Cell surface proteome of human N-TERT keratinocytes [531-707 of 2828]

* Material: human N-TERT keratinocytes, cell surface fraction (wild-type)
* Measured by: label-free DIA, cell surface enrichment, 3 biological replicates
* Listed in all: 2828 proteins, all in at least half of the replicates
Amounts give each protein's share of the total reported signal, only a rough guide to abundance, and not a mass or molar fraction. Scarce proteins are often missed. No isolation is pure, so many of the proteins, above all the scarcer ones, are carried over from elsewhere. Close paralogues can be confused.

gene	protein	share (%)
ALDH18A1	Delta-1-pyrroline-5-carboxylate synthase	0.018
RTN4R	Reticulon-4 receptor	0.018
AGPS	Alkyldihydroxyacetonephosphate synthase, peroxisomal	0.018
ETHE1	Persulfide dioxygenase ETHE1, mitochondrial	0.018
DLD	Dihydrolipoyl dehydrogenase, mitochondrial	0.018
MEGF9	Multiple epidermal growth factor-like domains protein 9	0.018
ERAP2	Endoplasmic reticulum aminopeptidase 2	0.018
RAB21	Ras-related protein Rab-21	0.018
PKP3	Plakophilin-3	0.018
EEF1G	Elongation factor 1-gamma	0.018
TNFRSF10A	Tumor necrosis factor receptor superfamily member 10A	0.018
RRBP1	Ribosome-binding protein 1	0.017
USP7	Ubiquitin carboxyl-terminal hydrolase 7	0.017
GNAI3	Guanine nucleotide-binding protein G(i) subunit alpha-3	0.017
SND1	Staphylococcal nuclease domain-containing protein 1	0.017
ENO1	Alpha-enolase	0.017
PRSS8	Prostasin	0.017
STX7	Syntaxin-7	0.017
SOD2	Superoxide dismutase [Mn], mitochondrial	0.017
KRT2	Keratin, type II cytoskeletal 2 epidermal	0.017
ANXA8/ANXA8L1	Annexin A8	0.017
MAOA	Amine oxidase [flavin-containing] A	0.017
AMFR	E3 ubiquitin-protein ligase AMFR	0.017
NUP205	Nuclear pore complex protein Nup205	0.017
RPS18	Small ribosomal subunit protein uS13	0.017
EPHA4	Ephrin type-A receptor 4	0.017
DDX42	ATP-dependent RNA helicase DDX42	0.017
LYN	Tyrosine-protein kinase Lyn	0.017
IKBIP	Inhibitor of nuclear factor kappa-B kinase-interacting protein	0.017
PLS3	Plastin-3	0.017
LCP1/PLS3	Plastin-2	0.017
SUSD5	Sushi domain-containing protein 5	0.017
MARCKS	Myristoylated alanine-rich C-kinase substrate	0.017
PRAF2	PRA1 family protein 2	0.017
RPL23	Large ribosomal subunit protein uL14	0.017
PLXNA3	Plexin-A3	0.016
CAD	Multifunctional protein CAD	0.016
RPL38	Large ribosomal subunit protein eL38	0.016
OCIAD2	OCIA domain-containing protein 2	0.016
ACO2	Aconitate hydratase, mitochondrial	0.016
SLC30A7	Zinc transporter 7	0.016
CCN1	CCN family member 1	0.016
EIF3C	Eukaryotic translation initiation factor 3 subunit C	0.016
CELSR2	Cadherin EGF LAG seven-pass G-type receptor 2	0.016
TMEM43	Transmembrane protein 43	0.016
CKAP4	Cytoskeleton-associated protein 4	0.016
NUCB2	Nucleobindin-2	0.016
PFN1	Profilin-1	0.016
MYDGF	Myeloid-derived growth factor	0.016
VAMP8	Vesicle-associated membrane protein 8	0.016
GNAS	Guanine nucleotide-binding protein G(s) subunit alpha isoforms short	0.016
TIMM50	Mitochondrial import inner membrane translocase subunit TIM50	0.016
TGM1	Protein-glutamine gamma-glutamyltransferase K	0.016
EEF1D	Elongation factor 1-delta	0.016
CSE1L	Exportin-2	0.016
BCL2L13	Bcl-2-like protein 13	0.016
KPNA1	Importin subunit alpha-5	0.016
TNKS1BP1	182 kDa tankyrase-1-binding protein	0.016
TAP1	Antigen peptide transporter 1	0.016
ADRB2	Beta-2 adrenergic receptor	0.015
ICAM1	Intercellular adhesion molecule 1	0.015
MIF	Macrophage migration inhibitory factor	0.015
TEX264	Testis-expressed protein 264	0.015
GALNT2	Polypeptide N-acetylgalactosaminyltransferase 2	0.015
UQCRFS1	Cytochrome b-c1 complex subunit Rieske, mitochondrial	0.015
MSN	Moesin	0.015
TPP1	Tripeptidyl-peptidase 1	0.015
SLC2A3	Solute carrier family 2, facilitated glucose transporter member 3	0.015
SRSF3	Serine/arginine-rich splicing factor 3	0.015
PML	Protein PML	0.015
PLOD1	Procollagen-lysine,2-oxoglutarate 5-dioxygenase 1	0.015
DYNC1H1	Cytoplasmic dynein 1 heavy chain 1	0.015
EEF1A1/EEF1A1P5	Elongation factor 1-alpha 1	0.015
RNH1	Ribonuclease inhibitor	0.015
SRSF2	Serine/arginine-rich splicing factor 2	0.015
NHSL3	NHS-like protein 3	0.015
SBSN	Suprabasin	0.015
CYBRD1	Plasma membrane ascorbate-dependent reductase CYBRD1	0.015
EIF5A	Eukaryotic translation initiation factor 5A-1	0.015
YWHAB	14-3-3 protein beta/alpha	0.015
SCARB2	Lysosome membrane protein 2	0.014
AXL	Tyrosine-protein kinase receptor UFO	0.014
DNAJB11	DnaJ homolog subfamily B member 11	0.014
PTPRE	Receptor-type tyrosine-protein phosphatase epsilon	0.014
SLC25A1	Tricarboxylate transport protein, mitochondrial	0.014
CRTAP	Cartilage-associated protein	0.014
MANF	Mesencephalic astrocyte-derived neurotrophic factor	0.014
DLG1	Disks large homolog 1	0.014
SCAMP3	Secretory carrier-associated membrane protein 3	0.014
CAPZA1	F-actin-capping protein subunit alpha-1	0.014
LDHB	L-lactate dehydrogenase B chain	0.014
ABCA12	Glucosylceramide transporter ABCA12	0.014
ADPGK	ADP-dependent glucokinase	0.014
RHBDF2	Inactive rhomboid protein 2	0.014
TMEM30A	Cell cycle control protein 50A	0.014
TIGAR	Fructose-2,6-bisphosphatase TIGAR	0.014
MT-ATP8	ATP synthase F(0) complex subunit 8	0.014
SLC20A1	Sodium-dependent phosphate transporter 1	0.014
ERAP1	Endoplasmic reticulum aminopeptidase 1	0.014
SPTLC1	Serine palmitoyltransferase 1	0.014
ISG15	Ubiquitin-like protein ISG15	0.014
MGST1	Microsomal glutathione S-transferase 1	0.014
FGFR3	Fibroblast growth factor receptor 3	0.014
SLC25A13	Electrogenic aspartate/glutamate antiporter SLC25A13, mitochondrial	0.014
RAB8A	Ras-related protein Rab-8A	0.014
NPC1	NPC intracellular cholesterol transporter 1	0.014
SLC12A2	Solute carrier family 12 member 2	0.014
PLD3	5'-3' exonuclease PLD3	0.014
SNAP23	Synaptosomal-associated protein 23	0.014
ANXA1	Annexin A1	0.014
NNT	NAD(P) transhydrogenase, mitochondrial	0.014
DPYSL2	Dihydropyrimidinase-related protein 2	0.014
MIPEP	Mitochondrial intermediate peptidase	0.014
PRMT1	Protein arginine N-methyltransferase 1	0.013
LMNA	Prelamin-A/C	0.013
PLOD3	Multifunctional procollagen lysine hydroxylase and glycosyltransferase LH3	0.013
ACTR2	Actin-related protein 2	0.013
PPP2R2A	Serine/threonine-protein phosphatase 2A 55 kDa regulatory subunit B alpha isoform	0.013
SSR1	Translocon-associated protein subunit alpha	0.013
YME1L1	ATP-dependent zinc metalloprotease YME1L1	0.013
TINAGL1	Tubulointerstitial nephritis antigen-like	0.013
UBA1	Ubiquitin-like modifier-activating enzyme 1	0.013
ACADM	Medium-chain specific acyl-CoA dehydrogenase, mitochondrial	0.013
TSPAN14	Tetraspanin-14	0.013
OPA1	Dynamin-like GTPase OPA1, mitochondrial	0.013
ESYT2	Extended synaptotagmin-2	0.013
BAK1	Bcl-2 homologous antagonist/killer	0.013
H2BC12/H2BC12L/H2BC5/…	Histone H2B type 1-K	0.013
SLC4A7	Sodium bicarbonate cotransporter 3	0.013
RAB1B	Ras-related protein Rab-1B	0.013
HTRA2	Serine protease HTRA2, mitochondrial	0.013
YWHAQ	14-3-3 protein theta	0.013
PIN1	Peptidyl-prolyl cis-trans isomerase NIMA-interacting 1	0.013
STX12	Syntaxin-12	0.013
CRKL	Crk-like protein	0.013
EIF2AK2	Interferon-induced, double-stranded RNA-activated protein kinase	0.013
DMKN	Dermokine	0.013
KDSR	3-ketodihydrosphingosine reductase	0.013
XRCC6	X-ray repair cross-complementing protein 6	0.013
HMGCL	Hydroxymethylglutaryl-CoA lyase, mitochondrial	0.013
TKT	Transketolase	0.013
PHGDH	D-3-phosphoglycerate dehydrogenase	0.013
SRSF7	Serine/arginine-rich splicing factor 7	0.013
PDLIM4	PDZ and LIM domain protein 4	0.013
ACOT8	Acyl-coenzyme A thioesterase 8	0.013
DUOX1	Dual oxidase 1	0.013
ATL2	Atlastin-2	0.013
SEC31A	Protein transport protein Sec31A	0.013
KLRG2	Killer cell lectin-like receptor subfamily G member 2	0.013
ETFB	Electron transfer flavoprotein subunit beta	0.013
LRPPRC	Leucine-rich PPR motif-containing protein, mitochondrial	0.013
P3H1	Prolyl 3-hydroxylase 1	0.013
SAR1A	Small COPII coat GTPase SAR1A	0.013
S100A11	Protein S100-A11	0.013
EFEMP1	EGF-containing fibulin-like extracellular matrix protein 1	0.013
CYCS	Cytochrome c	0.013
STEAP3	Metalloreductase STEAP3	0.013
ATP6V0D1	V-type proton ATPase subunit d 1	0.013
SACM1L	Phosphatidylinositol-3-phosphatase SAC1	0.013
EHHADH	Peroxisomal bifunctional enzyme	0.012
STT3A	Dolichyl-diphosphooligosaccharide--protein glycosyltransferase subunit STT3A	0.012
FYN/YES1/SRC	Tyrosine-protein kinase Fyn	0.012
PLTP	Phospholipid transfer protein	0.012
SLC1A4	Neutral amino acid transporter A	0.012
SCD	Stearoyl-CoA desaturase	0.012
SLC38A1	Sodium-coupled neutral amino acid symporter 1	0.012
MICB	MHC class I polypeptide-related sequence B	0.012
AHCY	Adenosylhomocysteinase	0.012
SPCS2	Signal peptidase complex subunit 2	0.012
MYL9	Myosin regulatory light polypeptide 9	0.012
CS	Citrate synthase, mitochondrial	0.012
RPS9	Small ribosomal subunit protein uS4	0.012
RAB35	Ras-related protein Rab-35	0.012
TNFRSF21	Tumor necrosis factor receptor superfamily member 21	0.012
PCNA	Proliferating cell nuclear antigen	0.012
CCT4	T-complex protein 1 subunit delta	0.012
PALS2	Protein PALS2	0.012